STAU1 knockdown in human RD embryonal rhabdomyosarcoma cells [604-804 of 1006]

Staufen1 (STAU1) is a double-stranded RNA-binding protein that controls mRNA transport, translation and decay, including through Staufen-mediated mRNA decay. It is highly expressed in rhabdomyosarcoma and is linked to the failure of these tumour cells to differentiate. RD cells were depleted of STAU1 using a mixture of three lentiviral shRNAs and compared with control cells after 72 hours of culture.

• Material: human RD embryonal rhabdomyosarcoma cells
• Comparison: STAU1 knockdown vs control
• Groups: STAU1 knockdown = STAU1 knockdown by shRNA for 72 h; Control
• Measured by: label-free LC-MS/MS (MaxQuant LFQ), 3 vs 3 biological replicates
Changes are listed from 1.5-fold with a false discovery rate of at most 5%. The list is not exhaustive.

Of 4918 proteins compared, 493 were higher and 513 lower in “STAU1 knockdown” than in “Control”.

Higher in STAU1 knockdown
• NAGK (N-acetyl-D-glucosamine kinase) — 1.8-fold, 3/3 agree
• PIMREG (Protein PIMREG) — 1.8-fold, 3/3 agree
• GNB1L (Guanine nucleotide-binding protein subunit beta-like protein 1) — 1.7-fold, 2/2 agree
• AK1 (Adenylate kinase isoenzyme 1) — 1.7-fold, 3/3 agree
• BZW2 (eIF5-mimic protein 1) — 1.7-fold, 3/3 agree
• ARFGAP3 (ADP-ribosylation factor GTPase-activating protein 3) — 1.7-fold, 3/3 agree
• ACYP1 (Acylphosphatase-1) — 1.7-fold, 3/3 agree
• SPC25 (Kinetochore protein Spc25) — 1.7-fold, 3/3 agree
• AURKB (Aurora kinase B) — 1.7-fold, 3/3 agree
• KIF5B (Kinesin-1 heavy chain) — 1.7-fold, 3/3 agree
• PPP2R2A (Serine/threonine-protein phosphatase 2A 55 kDa regulatory subunit B alpha isoform) — 1.7-fold, 3/3 agree
• TP53 (Cellular tumor antigen p53) — 1.7-fold, 3/3 agree
• NCKAP1 (Nck-associated protein 1) — 1.7-fold, 3/3 agree
• STMN1 (Stathmin) — 1.7-fold, 3/3 agree
• FSCN1 (Fascin) — 1.7-fold, 3/3 agree
• YAP1 (Transcriptional coactivator YAP1) — 1.7-fold, 3/3 agree
• USP47 (Ubiquitin carboxyl-terminal hydrolase 47) — 1.7-fold, 3/3 agree
• CAB39 (Calcium-binding protein 39) — 1.7-fold, 3/3 agree
• GARS1 (Glycine--tRNA ligase) — 1.7-fold, 3/3 agree
• ILKAP (Integrin-linked kinase-associated serine/threonine phosphatase 2C) — 1.7-fold, 3/3 agree
• YWHAG (14-3-3 protein gamma) — 1.7-fold, 3/3 agree
• FKBP9 (Peptidyl-prolyl cis-trans isomerase FKBP9) — 1.7-fold, 3/3 agree
• SMYD5 (Protein-lysine N-trimethyltransferase SMYD5) — 1.7-fold, 3/3 agree
• ADI1 (Acireductone dioxygenase) — 1.7-fold, 3/3 agree
• CUL1 (Cullin-1) — 1.7-fold, 3/3 agree
• ABRACL (Costars family protein ABRACL) — 1.7-fold, 3/3 agree
• AASDHPPT (L-aminoadipate-semialdehyde dehydrogenase-phosphopantetheinyl transferase) — 1.7-fold, 3/3 agree
• MAPK3 (Mitogen-activated protein kinase 3) — 1.7-fold, 3/3 agree
• ARHGAP1 (Rho GTPase-activating protein 1) — 1.7-fold, 3/3 agree
• DNASE2 (Deoxyribonuclease-2-alpha) — 1.7-fold, 3/3 agree
• AUP1 (Lipid droplet-regulating VLDL assembly factor AUP1) — 1.7-fold, 3/3 agree
• TBL2 (Transducin beta-like protein 2) — 1.7-fold, 3/3 agree
• JPT2 (Jupiter microtubule associated homolog 2) — 1.7-fold, 3/3 agree
• THY1 (Thy-1 membrane glycoprotein) — 1.7-fold, 3/3 agree
• APOBEC3B (DNA dC->dU-editing enzyme APOBEC-3B) — 1.7-fold, 3/3 agree
• ASCC3 (Activating signal cointegrator 1 complex subunit 3) — 1.7-fold, 3/3 agree
• MDH1 (Malate dehydrogenase, cytoplasmic) — 1.7-fold, 3/3 agree
• HAT1 (Histone acetyltransferase type B catalytic subunit) — 1.7-fold, 3/3 agree
• MIER1 (Mesoderm induction early response protein 1) — 1.7-fold, 3/3 agree
• ASNS (Asparagine synthetase [glutamine-hydrolyzing]) — 1.7-fold, 3/3 agree
• C11orf54 (Ester hydrolase C11orf54) — 1.7-fold, 3/3 agree
• APIP (Methylthioribulose-1-phosphate dehydratase) — 1.7-fold, 3/3 agree
• GFPT1 (Glutamine--fructose-6-phosphate aminotransferase [isomerizing] 1) — 1.7-fold, 3/3 agree
• UBE4B (Ubiquitin conjugation factor E4 B) — 1.7-fold, 3/3 agree
• DCP1A (mRNA-decapping enzyme 1A) — 1.7-fold, 3/3 agree
• CEP41 (Centrosomal protein of 41 kDa) — 1.7-fold, 3/3 agree
• MCM2 (DNA replication licensing factor MCM2) — 1.7-fold, 3/3 agree
• SPR (Sepiapterin reductase) — 1.7-fold, 3/3 agree
• TRMT5 (tRNA (guanine(37)-N(1))-methyltransferase) — 1.7-fold, 3/3 agree
• TJP1 (Tight junction protein 1) — 1.7-fold, 3/3 agree
• CHEK1 (Serine/threonine-protein kinase Chk1) — 1.7-fold, 3/3 agree
• IPO9 (Importin-9) — 1.7-fold, 3/3 agree
• TMEM120A (Transmembrane protein 120A) — 1.7-fold, 3/3 agree
• STAG1 (Cohesin subunit SA-1) — 1.7-fold, 3/3 agree
• GTF2H1 (General transcription factor IIH subunit 1) — 1.7-fold, 3/3 agree
• RIF1 (Telomere-associated protein RIF1) — 1.7-fold, 3/3 agree
• SORD (Sorbitol dehydrogenase) — 1.7-fold, 3/3 agree
• BMI1 (Polycomb complex protein BMI-1) — 1.7-fold, 3/3 agree
• RDX (Radixin) — 1.7-fold, 3/3 agree
• CARHSP1 (Calcium-regulated heat-stable protein 1) — 1.7-fold, 3/3 agree
• BPHL (Serine hydrolase BPHL) — 1.7-fold, 3/3 agree
• UBE2L3 (Ubiquitin-conjugating enzyme E2 L3) — 1.7-fold, 3/3 agree
• SLC4A1AP (Kanadaptin) — 1.7-fold, 3/3 agree
• RPAP1 (RNA polymerase II-associated protein 1) — 1.7-fold, 3/3 agree
• EIF1 (Eukaryotic translation initiation factor 1) — 1.7-fold, 3/3 agree
• CMPK1 (UMP-CMP kinase) — 1.7-fold, 3/3 agree
• TXNDC9 (Thioredoxin domain-containing protein 9) — 1.7-fold, 3/3 agree
• EIF5B (Eukaryotic translation initiation factor 5B) — 1.7-fold, 3/3 agree
• PMM2 (Phosphomannomutase 2) — 1.7-fold, 3/3 agree
• CPT2 (Carnitine O-palmitoyltransferase 2, mitochondrial) — 1.7-fold, 3/3 agree
• ABCF2 (ATP-binding cassette sub-family F member 2) — 1.7-fold, 3/3 agree
• PRRC2B (Protein PRRC2B) — 1.6-fold, 3/3 agree
• PPP4R3A (Serine/threonine-protein phosphatase 4 regulatory subunit 3A) — 1.6-fold, 3/3 agree
• PITPNA (Phosphatidylinositol transfer protein alpha isoform) — 1.6-fold, 3/3 agree
• CCDC88A (Girdin) — 1.6-fold, 3/3 agree
• FLNC (Filamin-C) — 1.6-fold, 3/3 agree
• NT5C2 (Cytosolic purine 5'-nucleotidase) — 1.6-fold, 3/3 agree
• CRKL (Crk-like protein) — 1.6-fold, 3/3 agree
• PLCB3 (1-phosphatidylinositol 4,5-bisphosphate phosphodiesterase beta-3) — 1.6-fold, 3/3 agree
• AASS (Alpha-aminoadipic semialdehyde synthase, mitochondrial) — 1.6-fold, 3/3 agree
• SELENOH (Selenoprotein H) — 1.6-fold, 3/3 agree
• MAGED2 (Melanoma-associated antigen D2) — 1.6-fold, 3/3 agree
• SDF4 (45 kDa calcium-binding protein) — 1.6-fold, 3/3 agree
• PTGFRN (Prostaglandin F2 receptor negative regulator) — 1.6-fold, 3/3 agree
• USP24 (Ubiquitin carboxyl-terminal hydrolase 24) — 1.6-fold, 3/3 agree
• RTF1 (RNA polymerase-associated protein RTF1 homolog) — 1.6-fold, 3/3 agree
• FBXL12 (F-box/LRR-repeat protein 12) — 1.6-fold, 3/3 agree
• NRM (Nurim) — 1.6-fold, 3/3 agree
• POLD3 (DNA polymerase delta subunit 3) — 1.6-fold, 3/3 agree
• AKR7A2 (Aflatoxin B1 aldehyde reductase member 2) — 1.6-fold, 3/3 agree
• CHMP1B (Charged multivesicular body protein 1b) — 1.6-fold, 3/3 agree
• HNRNPLL (Heterogeneous nuclear ribonucleoprotein L-like) — 1.6-fold, 3/3 agree
• CAD (Multifunctional protein CAD) — 1.6-fold, 3/3 agree
• ATIC (Bifunctional purine biosynthesis protein ATIC) — 1.6-fold, 3/3 agree
• RXRA (Retinoic acid receptor RXR-alpha) — 1.6-fold, 3/3 agree
• METAP1D (Methionine aminopeptidase 1D, mitochondrial) — 1.6-fold, 3/3 agree
• PFKP (ATP-dependent 6-phosphofructokinase, platelet type) — 1.6-fold, 3/3 agree
• VPS53 (Vacuolar protein sorting-associated protein 53 homolog) — 1.6-fold, 3/3 agree
• AP3D1 (AP-3 complex subunit delta-1) — 1.6-fold, 3/3 agree
• EIF2B3 (Translation initiation factor eIF2B subunit gamma) — 1.6-fold, 3/3 agree

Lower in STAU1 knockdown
• HCCS (Holocytochrome c-type synthase) — 1.7-fold, 3/3 agree
• PNMA5 (Paraneoplastic antigen-like protein 5) — 1.7-fold, 3/3 agree
• GTF2H4 (General transcription factor IIH subunit 4) — 1.7-fold, 3/3 agree
• SFXN2 (Sideroflexin-2) — 1.7-fold, 3/3 agree
• NDUFC2 (NADH dehydrogenase [ubiquinone] 1 subunit C2) — 1.7-fold, 3/3 agree
• SRSF9 (Serine/arginine-rich splicing factor 9) — 1.7-fold, 3/3 agree
• MYADM (Myeloid-associated differentiation marker) — 1.7-fold, 3/3 agree
• DDX60 (Probable ATP-dependent RNA helicase DDX60) — 1.7-fold, 3/3 agree
• KIRREL1 (Kin of IRRE-like protein 1) — 1.7-fold, 3/3 agree
• PGAM5 (Serine/threonine-protein phosphatase PGAM5, mitochondrial) — 1.7-fold, 3/3 agree
• HAX1 (HCLS1-associated protein X-1) — 1.7-fold, 3/3 agree
• LEMD3 (Inner nuclear membrane protein Man1) — 1.7-fold, 3/3 agree
• RRP15 (RRP15-like protein) — 1.7-fold, 3/3 agree
• STAT3 (Signal transducer and activator of transcription 3) — 1.7-fold, 3/3 agree
• RCN3 (Reticulocalbin-3) — 1.7-fold, 3/3 agree
• ACTC1/ACTA1 (Actin, alpha cardiac muscle 1) — 1.7-fold, 3/3 agree
• COX4I1 (Cytochrome c oxidase subunit 4 isoform 1, mitochondrial) — 1.7-fold, 3/3 agree
• PI4K2B (Phosphatidylinositol 4-kinase type 2-beta) — 1.7-fold, 3/3 agree
• ANXA7 (Annexin A7) — 1.7-fold, 3/3 agree
• BPNT2 (Golgi-resident adenosine 3',5'-bisphosphate 3'-phosphatase) — 1.7-fold, 3/3 agree
• ISOC2 (Isochorismatase domain-containing protein 2) — 1.7-fold, 3/3 agree
• DIMT1 (Dimethyladenosine transferase) — 1.7-fold, 3/3 agree
• AKAP17A (A-kinase anchor protein 17A) — 1.7-fold, 3/3 agree
• VDAC2 (Non-selective voltage-gated ion channel VDAC2) — 1.7-fold, 3/3 agree
• NOP2 (28S rRNA (cytosine(4447)-C(5))-methyltransferase) — 1.7-fold, 3/3 agree
• COX15 (Heme A synthase COX15) — 1.7-fold, 3/3 agree
• CD63 (CD63 antigen) — 1.7-fold, 3/3 agree
• ATP1B1 (Sodium/potassium-transporting ATPase subunit beta-1) — 1.7-fold, 3/3 agree
• TCEA3 (Transcription elongation factor A protein 3) — 1.7-fold, 3/3 agree
• IDI1 (Isopentenyl-diphosphate Delta-isomerase 1) — 1.7-fold, 3/3 agree
• ANXA1 (Annexin A1) — 1.7-fold, 3/3 agree
• NPM1 (Nucleophosmin) — 1.7-fold, 3/3 agree
• UQCC1 (Ubiquinol-cytochrome c reductase complex assembly factor 1) — 1.7-fold, 3/3 agree
• UQCRH (Cytochrome b-c1 complex subunit 6, mitochondrial) — 1.7-fold, 3/3 agree
• VDAC1 (Non-selective voltage-gated ion channel VDAC1) — 1.7-fold, 3/3 agree
• APMAP (Adipocyte plasma membrane-associated protein) — 1.7-fold, 3/3 agree
• PXN (Paxillin) — 1.7-fold, 3/3 agree
• MRPL53 (Large ribosomal subunit protein mL53) — 1.7-fold, 3/3 agree
• TSPAN6 (Tetraspanin-6) — 1.7-fold, 3/3 agree
• DNAJB12 (DnaJ homolog subfamily B member 12) — 1.7-fold, 3/3 agree
• GLUD1/GLUD2 (Glutamate dehydrogenase 1, mitochondrial) — 1.7-fold, 3/3 agree
• IDH3G (Isocitrate dehydrogenase [NAD] subunit gamma, mitochondrial) — 1.7-fold, 3/3 agree
• SIL1 (Nucleotide exchange factor SIL1) — 1.7-fold, 3/3 agree
• VDAC3 (Non-selective voltage-gated ion channel VDAC3) — 1.7-fold, 3/3 agree
• CCDC22 (Coiled-coil domain-containing protein 22) — 1.7-fold, 2/2 agree
• TFB1M (Dimethyladenosine transferase 1, mitochondrial) — 1.7-fold, 3/3 agree
• P3H3 (Prolyl 3-hydroxylase 3) — 1.7-fold, 3/3 agree
• CLPTM1 (Putative lipid scramblase CLPTM1) — 1.7-fold, 3/3 agree
• OSBPL8 (Oxysterol-binding protein-related protein 8) — 1.7-fold, 3/3 agree
• KRI1 (Protein KRI1 homolog) — 1.7-fold, 3/3 agree
• COX6C (Cytochrome c oxidase subunit 6C) — 1.7-fold, 3/3 agree
• AK6 (Adenylate kinase isoenzyme 6) — 1.7-fold, 3/3 agree
• FBXO22 (F-box only protein 22) — 1.7-fold, 2/2 agree
• URB1 (Nucleolar pre-ribosomal-associated protein 1) — 1.7-fold, 3/3 agree
• ZNF687 (Zinc finger protein 687) — 1.7-fold, 3/3 agree
• NUDT19 (Acyl-coenzyme A diphosphatase NUDT19) — 1.7-fold, 3/3 agree
• CKAP4 (Cytoskeleton-associated protein 4) — 1.7-fold, 3/3 agree
• MRPS21 (Small ribosomal subunit protein bS21m) — 1.7-fold, 3/3 agree
• MBOAT7 (Membrane-bound acylglycerophosphatidylinositol O-acyltransferase MBOAT7) — 1.7-fold, 3/3 agree
• UTP3 (Something about silencing protein 10) — 1.7-fold, 3/3 agree
• RBM12B (RNA-binding protein 12B) — 1.7-fold, 3/3 agree
• AGPAT5 (1-acyl-sn-glycerol-3-phosphate acyltransferase epsilon) — 1.7-fold, 3/3 agree
• EPHA2 (Ephrin type-A receptor 2) — 1.7-fold, 3/3 agree
• TM9SF3 (Transmembrane 9 superfamily member 3) — 1.7-fold, 3/3 agree
• RNF149 (E3 ubiquitin-protein ligase RNF149) — 1.7-fold, 3/3 agree
• TMTC3 (Protein O-mannosyl-transferase TMTC3) — 1.7-fold, 3/3 agree
• PDLIM7 (PDZ and LIM domain protein 7) — 1.7-fold, 3/3 agree
• CANX (Calnexin) — 1.7-fold, 3/3 agree
• RPF2 (Ribosome production factor 2 homolog) — 1.7-fold, 3/3 agree
• ADAM9 (Disintegrin and metalloproteinase domain-containing protein 9) — 1.7-fold, 3/3 agree
• LYAR (Cell growth-regulating nucleolar protein) — 1.7-fold, 3/3 agree
• WDR55 (WD repeat-containing protein 55) — 1.7-fold, 2/2 agree
• AARS2 (Alanine--tRNA ligase, mitochondrial) — 1.6-fold, 3/3 agree
• POLR1E (DNA-directed RNA polymerase I subunit RPA49) — 1.6-fold, 3/3 agree
• HMGN4 (High mobility group nucleosome-binding domain-containing protein 4) — 1.6-fold, 3/3 agree
• DCXR (L-xylulose reductase) — 1.6-fold, 3/3 agree
• MRPL50 (Large ribosomal subunit protein mL50) — 1.6-fold, 3/3 agree
• TSPAN3 (Tetraspanin-3) — 1.6-fold, 3/3 agree
• ETFB (Electron transfer flavoprotein subunit beta) — 1.6-fold, 3/3 agree
• CWF19L1 (CWF19-like protein 1) — 1.6-fold, 3/3 agree
• NDUFS3 (NADH dehydrogenase [ubiquinone] iron-sulfur protein 3, mitochondrial) — 1.6-fold, 3/3 agree
• BAZ2A (Bromodomain adjacent to zinc finger domain protein 2A) — 1.6-fold, 3/3 agree
• IKBIP (Inhibitor of nuclear factor kappa-B kinase-interacting protein) — 1.6-fold, 3/3 agree
• JSRP1 (Junctional sarcoplasmic reticulum protein 1) — 1.6-fold, 3/3 agree
• MVK (Mevalonate kinase) — 1.6-fold, 3/3 agree
• FGFR4 (Fibroblast growth factor receptor 4) — 1.6-fold, 3/3 agree
• ATP2C1 (Calcium-transporting ATPase type 2C member 1) — 1.6-fold, 3/3 agree
• FAM162A (Protein FAM162A) — 1.6-fold, 3/3 agree
• EMC10 (ER membrane protein complex subunit 10) — 1.6-fold, 3/3 agree
• PYCR2 (Pyrroline-5-carboxylate reductase 2) — 1.6-fold, 3/3 agree
• MRPS18C (Small ribosomal subunit protein bS18m) — 1.6-fold, 3/3 agree
• UBP1 (Upstream-binding protein 1) — 1.6-fold, 3/3 agree
• COX20 (Cytochrome c oxidase assembly protein COX20, mitochondrial) — 1.6-fold, 3/3 agree
• PWP1 (Periodic tryptophan protein 1 homolog) — 1.6-fold, 3/3 agree
• ITGA5 (Integrin alpha-5) — 1.6-fold, 3/3 agree
• TXN2 (Thioredoxin, mitochondrial) — 1.6-fold, 3/3 agree
• MMAB (Corrinoid adenosyltransferase MMAB) — 1.6-fold, 3/3 agree
• BAIAP2 (BAR/IMD domain-containing adapter protein 2) — 1.6-fold, 3/3 agree
• TRIM28 (Transcription intermediary factor 1-beta) — 1.6-fold, 3/3 agree
• MAP2K1 (Dual specificity mitogen-activated protein kinase kinase 1) — 1.6-fold, 3/3 agree
• SCAMP1 (Secretory carrier-associated membrane protein 1) — 1.6-fold, 3/3 agree